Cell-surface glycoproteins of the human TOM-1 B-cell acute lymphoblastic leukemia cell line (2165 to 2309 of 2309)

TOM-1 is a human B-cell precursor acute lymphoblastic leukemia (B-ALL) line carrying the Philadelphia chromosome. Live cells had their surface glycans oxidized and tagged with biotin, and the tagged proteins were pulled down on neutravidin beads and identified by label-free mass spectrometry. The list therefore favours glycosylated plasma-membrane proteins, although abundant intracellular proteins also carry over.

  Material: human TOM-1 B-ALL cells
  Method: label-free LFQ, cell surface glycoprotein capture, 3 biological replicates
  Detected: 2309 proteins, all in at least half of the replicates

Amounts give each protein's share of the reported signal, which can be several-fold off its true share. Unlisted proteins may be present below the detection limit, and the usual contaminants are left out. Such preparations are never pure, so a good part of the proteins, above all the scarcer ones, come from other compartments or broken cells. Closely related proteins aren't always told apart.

| gene | protein name | amount (ppm) | found in | usual location |
| --- | --- | --- | --- | --- |
| NOMO1 | BOS complex subunit NOMO1 | 7.3 | 3/3 | endoplasmic reticulum |
| DAD1 | Dolichyl-diphosphooligosaccharide--protein glycosyltransferase subunit DAD1 | 7.2 | 2/3 | endoplasmic reticulum |
| WDR5 | WD repeat-containing protein 5 | 7.2 | 2/3 | nucleus |
| NACA | Nascent polypeptide-associated complex subunit alpha | 7.2 | 2/3 | cytoplasm and nucleus |
| LYPLA2 | Acyl-protein thioesterase 2 | 7.1 | 2/3 | cytoplasm |
| ADD1 | Alpha-adducin | 7.1 | 3/3 | cytoplasm and cytoskeleton |
| TPX2 | Targeting protein for Xklp2 | 7.1 | 2/3 | nucleus and cytoplasm |
| DTX3L | E3 ubiquitin-protein ligase DTX3L | 7.1 | 2/3 | cytoplasm and nucleus |
| DNAJC5 | DnaJ homolog subfamily C member 5 | 7.1 | 2/3 | cytoplasm and cytosol |
| ZAP70 | Tyrosine-protein kinase ZAP-70 | 7 | 3/3 | cytoplasm and cell membrane |
| MYO6 | Unconventional myosin-VI | 7 | 3/3 | Golgi and nucleus |
| TGS1 | Trimethylguanosine synthase | 6.9 | 3/3 | cytoplasm and nucleus |
| SGPL1 | Sphingosine-1-phosphate lyase 1 | 6.9 | 3/3 | endoplasmic reticulum |
| PRORP | Mitochondrial ribonuclease P catalytic subunit | 6.9 | 2/3 | mitochondrion |
| MRPL12 | Large ribosomal subunit protein bL12m | 6.9 | 2/3 | mitochondrion |
| MRPS23 | Small ribosomal subunit protein mS23 | 6.9 | 2/3 | mitochondrion |
| SERINC3 | Serine incorporator 3 | 6.9 | 2/3 | cell membrane and Golgi |
| SEC23B | Protein transport protein Sec23B | 6.9 | 2/3 | cytoplasmic vesicle and copii-coated vesicle membrane |
| ZBTB11 | Zinc finger and BTB domain-containing protein 11 | 6.9 | 3/3 | nucleus and nucleolus |
| MRPS14 | Small ribosomal subunit protein uS14m | 6.8 | 2/3 | mitochondrion |
| B3GALT6 | Beta-1,3-galactosyltransferase 6 | 6.8 | 2/3 | Golgi |
| PKP1 | Plakophilin-1 | 6.8 | 2/3 | cell junction and desmosome |
| ZNF740 | Zinc finger protein 740 | 6.8 | 2/3 | nucleus |
| LIMD1 | LIM domain-containing protein 1 | 6.8 | 3/3 | cytoplasm and nucleus |
| KIF13B | Kinesin-like protein KIF13B | 6.8 | 3/3 | cytoplasm and cytoskeleton |
| ATXN2 | Ataxin-2 | 6.8 | 3/3 | cytoplasm |
| GPRC5C | G-protein coupled receptor family C group 5 member C | 6.7 | 2/3 | cell membrane and cytoplasmic vesicle membrane |
| GAPVD1 | GTPase-activating protein and VPS9 domain-containing protein 1 | 6.6 | 3/3 | membrane and endosome |
| BCAT1 | Branched-chain-amino-acid aminotransferase, cytosolic | 6.6 | 2/3 | cytoplasm |
| TP53RK | EKC/KEOPS complex subunit TP53RK | 6.6 | 2/3 | cytoplasm and nucleus |
| RPF2 | Ribosome production factor 2 homolog | 6.5 | 3/3 | nucleus and nucleolus |
| TRIM22 | E3 ubiquitin-protein ligase TRIM22 | 6.5 | 2/3 | cytoplasm and nucleus |
| GBP1 | Guanylate-binding protein 1 | 6.5 | 2/3 | cytoplasmic vesicle membrane and Golgi |
| PSMB1 | Proteasome subunit beta type-1 | 6.5 | 2/3 | cytoplasm and nucleus |
| RAP1GDS1 | Rap1 GTPase-GDP dissociation stimulator 1 | 6.4 | 2/3 | cytoplasm and cytosol |
| CHEK1 | Serine/threonine-protein kinase Chk1 | 6.4 | 3/3 | nucleus and chromosome |
| NUP50 | Nuclear pore complex protein Nup50 | 6.4 | 2/3 | nucleus and nuclear pore complex |
| MRPL19 | Large ribosomal subunit protein bL19m | 6.4 | 2/3 | mitochondrion |
| TBC1D10B | TBC1 domain family member 10B | 6.4 | 2/3 | cytoplasm and cell membrane |
| CSNK2B | Casein kinase II subunit beta | 6.3 | 2/3 | nucleus |
| LRRC41 | Leucine-rich repeat-containing protein 41 | 6.3 | 2/3 |  |
| SUSD3 | Sushi domain-containing protein 3 | 6.3 | 2/3 | cell membrane |
| ARFGAP2 | ADP-ribosylation factor GTPase-activating protein 2 | 6.2 | 3/3 | cytoplasm and Golgi |
| ANKRD27 | Ankyrin repeat domain-containing protein 27 | 6.2 | 3/3 | early endosome and late endosome |
| LIG1 | DNA ligase 1 | 6.2 | 2/3 | nucleus |
| LRFN2 | Leucine-rich repeat and fibronectin type-III domain-containing protein 2 | 6.2 | 2/3 | membrane and synapse |
| BCKDHA | 2-oxoisovalerate dehydrogenase subunit alpha, mitochondrial | 6.1 | 2/3 | mitochondrion |
| EED | Polycomb protein EED | 6.1 | 2/3 | nucleus and chromosome |
| GNPAT | Dihydroxyacetone phosphate acyltransferase | 6.1 | 2/3 | peroxisome |
| OS9 | Protein OS-9 | 6.1 | 2/3 | endoplasmic reticulum |
| ACOT2/ACOT1 | Acyl-coenzyme A thioesterase 2, mitochondrial | 6 | 2/3 | mitochondrion |
| PPFIBP1 | Liprin-beta-1 | 6 | 2/3 | cytoplasm and cell cortex |
| EXOG | Nuclease EXOG, mitochondrial | 6 | 2/3 | mitochondrion |
| SAMHD1 | Deoxynucleoside triphosphate triphosphohydrolase SAMHD1 | 5.9 | 3/3 | nucleus and chromosome |
| TXNDC12 | Thioredoxin domain-containing protein 12 | 5.9 | 2/3 | endoplasmic reticulum |
| PLEC | Plectin | 5.9 | 3/3 | cytoplasm and cytoskeleton |
| ARHGAP4 | Rho GTPase-activating protein 4 | 5.8 | 3/3 | cytoplasm |
| DYM | Dymeclin | 5.8 | 2/3 | cytoplasm and Golgi |
| CD4 | T-cell surface glycoprotein CD4 | 5.8 | 2/3 | cell membrane |
| MGMT | Methylated-DNA--protein-cysteine methyltransferase | 5.8 | 2/3 | nucleus |
| ADD3 | Gamma-adducin | 5.8 | 2/3 | cytoplasm and cytoskeleton |
| HARS2 | Histidine--tRNA ligase, mitochondrial | 5.8 | 2/3 | mitochondrion |
| MGST3 | Glutathione S-transferase 3, mitochondrial | 5.7 | 2/3 | mitochondrion |
| POLR2E | DNA-directed RNA polymerases I, II, and III subunit RPABC1 | 5.7 | 2/3 | nucleus and nucleolus |
| MRPS17 | Small ribosomal subunit protein uS17m | 5.6 | 2/3 | mitochondrion |
| MRPL30 | Large ribosomal subunit protein uL30m | 5.5 | 2/3 | mitochondrion |
| EMC3 | ER membrane protein complex subunit 3 | 5.5 | 3/3 | endoplasmic reticulum |
| PGLS | 6-phosphogluconolactonase | 5.5 | 3/3 | cytoplasm |
| PIK3C3 | Phosphatidylinositol 3-kinase catalytic subunit type 3 | 5.5 | 2/3 | midbody and late endosome |
| APLP2 | Amyloid beta precursor like protein 2 | 5.5 | 2/3 | cell membrane and nucleus |
| CHTOP | Chromatin target of PRMT1 protein | 5.5 | 3/3 | nucleus and nucleolus |
| TYRO3 | Tyrosine-protein kinase receptor TYRO3 | 5.5 | 2/3 | cell membrane |
| TBRG4 | FAST kinase domain-containing protein 4 | 5.5 | 2/3 | mitochondrion |
| MX1 | Interferon-induced GTP-binding protein Mx1 | 5.4 | 3/3 | cytoplasm and endoplasmic reticulum |
| ZDHHC18 | Palmitoyltransferase ZDHHC18 | 5.4 | 2/3 | Golgi |
| CCNY | Cyclin-Y | 5.3 | 2/3 | cell membrane and nucleus |
| SMS | Spermine synthase | 5.3 | 2/3 |  |
| ZMYM2 | Zinc finger MYM-type protein 2 | 5.3 | 2/3 | nucleus |
| TMSB4X | Thymosin beta-4 | 5.3 | 2/3 | cytoplasm and cytoskeleton |
| NPM3 | Nucleoplasmin-3 | 5.3 | 2/3 | nucleus and nucleolus |
| CLASP2 | CLIP-associating protein 2 | 5.2 | 2/3 | cytoplasm and cytoskeleton |
| CNOT2 | CCR4-NOT transcription complex subunit 2 | 5.2 | 3/3 | cytoplasm and nucleus |
| EIF3H | Eukaryotic translation initiation factor 3 subunit H | 5.2 | 2/3 | cytoplasm |
| TIMM21 | Mitochondrial import inner membrane translocase subunit Tim21 | 5.2 | 2/3 | mitochondrion |
| MTX2 | Metaxin-2 | 5.1 | 2/3 | mitochondrion |
| EIF2B2 | Translation initiation factor eIF2B subunit beta | 5.1 | 2/3 | cytoplasm and cytosol |
| RBM8A | RNA-binding protein 8A | 5.1 | 3/3 | nucleus and cytoplasm |
| DIDO1 | Death-inducer obliterator 1 | 5.1 | 2/3 | cytoplasm and nucleus |
| PARS2 | Probable proline--tRNA ligase, mitochondrial | 5.1 | 3/3 | mitochondrion |
| CEP170 | Centrosomal protein of 170 kDa | 5 | 3/3 | cytoplasm and cytoskeleton |
| B4GALT1 | Beta-1,4-galactosyltransferase 1 | 4.9 | 2/3 | Golgi and cell membrane |
| GTPBP6 | Putative GTP-binding protein 6 | 4.9 | 3/3 |  |
| FDXR | NADPH:adrenodoxin oxidoreductase, mitochondrial | 4.9 | 2/3 | mitochondrion |
| INTS3 | Integrator complex subunit 3 | 4.9 | 2/3 | nucleus and cytoplasm |
| COPZ1 | Coatomer subunit zeta-1 | 4.9 | 3/3 | cytoplasm and Golgi |
| RDH11 | Retinol dehydrogenase 11 | 4.9 | 3/3 | endoplasmic reticulum |
| CMPK1 | UMP-CMP kinase | 4.7 | 2/3 | nucleus and cytoplasm |
| TENT2 | Poly(A) RNA polymerase GLD2 | 4.7 | 2/3 | cytoplasm and nucleus |
| SEC61G | Protein transport protein Sec61 subunit gamma | 4.6 | 3/3 | endoplasmic reticulum |
| APEX1 | DNA repair nuclease/redox regulator APEX1 | 4.6 | 2/3 | nucleus and nucleolus |
| DGKA | Diacylglycerol kinase alpha | 4.5 | 2/3 | cytoplasm and cytosol |
| CHSY1 | Chondroitin sulfate synthase 1 | 4.4 | 3/3 | Golgi and secreted |
| TMEM201 | Transmembrane protein 201 | 4.2 | 2/3 | nucleus and cytoplasm |
| TXNIP | Thioredoxin-interacting protein | 4.2 | 2/3 | cytoplasm and nucleus |
| TBCD | Tubulin-specific chaperone D | 4.2 | 2/3 | cell junction and tight junction |
| BMI1 | Polycomb complex protein BMI-1 | 4.1 | 2/3 | nucleus and cytoplasm |
| PACS1 | Phosphofurin acidic cluster sorting protein 1 | 4 | 2/3 | Golgi |
| CDC27 | Cell division cycle protein 27 homolog | 4 | 3/3 | nucleus and cytoplasm |
| CDKN2AIP | CDKN2A-interacting protein | 4 | 2/3 | nucleus and nucleoplasm |
| SDR39U1 | Epimerase family protein SDR39U1 | 3.9 | 2/3 |  |
| EPS15 | Epidermal growth factor receptor substrate 15 | 3.9 | 3/3 | cytoplasm and cell membrane |
| PARL | Presenilin-associated rhomboid-like protein, mitochondrial | 3.9 | 2/3 | mitochondrion and nucleus |
| PNPLA6 | Patatin-like phospholipase domain-containing protein 6 | 3.8 | 2/3 | endoplasmic reticulum |
| MRPL1 | Large ribosomal subunit protein uL1m | 3.8 | 3/3 | mitochondrion |
| RSBN1L | Lysine-specific demethylase RSBN1L | 3.7 | 2/3 | nucleus |
| NOP14 | Nucleolar protein 14 | 3.7 | 2/3 | nucleus and nucleolus |
| MYD88 | Myeloid differentiation primary response protein MyD88 | 3.6 | 2/3 | cytoplasm and nucleus |
| EPHB3 | Ephrin type-B receptor 3 | 3.6 | 2/3 | cell membrane and cell projection |
| ZKSCAN1 | Zinc finger protein with KRAB and SCAN domains 1 | 3.6 | 2/3 | nucleus |
| CEMIP2 | Cell surface hyaluronidase CEMIP2 | 3.5 | 2/3 | cell membrane |
| MEMO1 | Protein MEMO1 | 3.4 | 3/3 |  |
| C8orf33 | UPF0488 protein C8orf33 | 3.3 | 2/3 |  |
| GGCT | Gamma-glutamylcyclotransferase | 3.3 | 2/3 |  |
| ZNF121 | Zinc finger protein 121 | 3.1 | 2/3 | nucleus |
| FRYL | Protein furry homolog-like | 3.1 | 2/3 |  |
| ACOT13 | Acyl-coenzyme A thioesterase 13 | 3.1 | 2/3 | cytoplasm and cytosol |
| GLMN | Glomulin | 3 | 2/3 |  |
| DCHS1 | Protocadherin-16 | 3 | 2/3 | cell membrane |
| INF2 | Inverted formin-2 | 3 | 2/3 | cytoplasm and perinuclear region |
| ZNF316 | Zinc finger protein 316 | 2.9 | 2/3 | nucleus |
| RTF2 | Replication termination factor 2 | 2.8 | 2/3 | chromosome |
| EHMT1 | Histone-lysine N-methyltransferase EHMT1 | 2.8 | 2/3 | nucleus and chromosome |
| PHKB | Phosphorylase b kinase regulatory subunit beta | 2.8 | 2/3 | cell membrane |
| CMTR1 | Cap-specific mRNA (nucleoside-2'-O-)-methyltransferase 1 | 2.8 | 2/3 | nucleus |
| XRN1 | 5'-3' exoribonuclease 1 | 2.8 | 2/3 | cytoplasm |
| DTYMK | Thymidylate kinase | 2.8 | 2/3 |  |
| FER | Tyrosine-protein kinase Fer | 2.6 | 3/3 | cytoplasm and cytoskeleton |
| EPB41L5 | Band 4.1-like protein 5 | 2.5 | 3/3 | cytoplasm and cell junction |
| RNF5 | E3 ubiquitin-protein ligase RNF5 | 2.5 | 2/3 | cell membrane and mitochondrion |
| RPUSD3 | Mitochondrial mRNA pseudouridine synthase RPUSD3 | 2.4 | 2/3 | mitochondrion |
| MYB | Transcriptional activator Myb | 2.4 | 2/3 | nucleus |
| SPC24 | Kinetochore protein Spc24 | 2.3 | 2/3 | nucleus and chromosome |
| MAPK14 | Mitogen-activated protein kinase 14 | 2.2 | 2/3 | cytoplasm and nucleus |
| SYK | Tyrosine-protein kinase SYK | 2.2 | 2/3 | cell membrane and cytoplasm |
| BID | BH3-interacting domain death agonist | 2 | 2/3 | cytoplasm and mitochondrion |